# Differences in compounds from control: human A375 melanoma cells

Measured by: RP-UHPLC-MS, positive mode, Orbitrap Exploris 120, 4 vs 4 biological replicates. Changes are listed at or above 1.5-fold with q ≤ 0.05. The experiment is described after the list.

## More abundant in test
gamma-Glutamylcysteine: 3.9-fold, 4/4 agree; Adenine: 3.9-fold, 4/4 agree; Spermidine: 3.6-fold, 4/4 agree; CAR 4:0: 2.7-fold, 4/4 agree; Glutathione disulfide: 2.6-fold, 4/4 agree; Guanine: 2.2-fold, 4/4 agree; Spermine: 1.9-fold, 4/4 agree; Creatine: 1.9-fold, 4/4 agree; dAMP: 1.8-fold, 4/4 agree; CAR 16:0: 1.7-fold, 4/4 agree; 2-Aminomuconic acid: 1.7-fold, 4/4 agree; Adenosine: 1.6-fold, 4/4 agree; 5'-Methylthioadenosine: 1.6-fold, 4/4 agree; Putrescine: 1.5-fold, 4/4 agree; 3-Methyleneoxindole: 1.5-fold, 4/4 agree.

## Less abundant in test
6-Phosphogluconolactone: 22-fold, 4/4 agree; Cytidine: 10-fold, 4/4 agree; Citrulline: 5.1-fold, 4/4 agree; Indole-3-acetic acid: 4.3-fold, 4/4 agree; Folic acid: 3.7-fold, 4/4 agree; S-Adenosylmethionine: 3-fold, 4/4 agree; GMP: 2.6-fold, 4/4 agree; Carnitine: 2.4-fold, 4/4 agree; Glutamine: 2.4-fold, 4/4 agree; CAR 3:0: 2.4-fold, 4/4 agree; Asparagine: 2.2-fold, 4/4 agree; CMP: 2-fold, 4/4 agree; Pyridoxal: 1.9-fold, 4/4 agree.
CAR 2:0: 1.9-fold, 4/4 agree; Acetylcholine: 1.7-fold, 4/4 agree.

The two groups: ranolazine vs no ranolazine in vemurafenib-resistant cells. Vemurafenib-resistant A375 melanoma cells were cultured with or without ranolazine. Ranolazine is an anti-anginal drug that blocks the late cardiac sodium current and partially inhibits fatty acid oxidation, although the melanoma cells studied express negligible amounts of the cardiac sodium channel, so its effect here does not appear to act through that channel. The study links ranolazine to rewiring of the methionine salvage pathway, in which S-adenosylmethionine donates its aminopropyl group for polyamine synthesis and releases 5'-methylthioadenosine. Cell extracts were analysed by reverse-phase LC-MS in positive ion mode.

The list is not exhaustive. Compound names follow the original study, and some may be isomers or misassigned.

With ranolazine, spermidine, spermine, putrescine and 5'-methylthioadenosine rise while S-adenosylmethionine falls, pointing to increased flux of S-adenosylmethionine into polyamine synthesis. gamma-Glutamylcysteine and glutathione disulfide also increase. 6-Phosphogluconolactone drops strongly, as do free carnitine and the short-chain acylcarnitines CAR 2:0 and CAR 3:0, whereas CAR 4:0 and CAR 16:0 rise.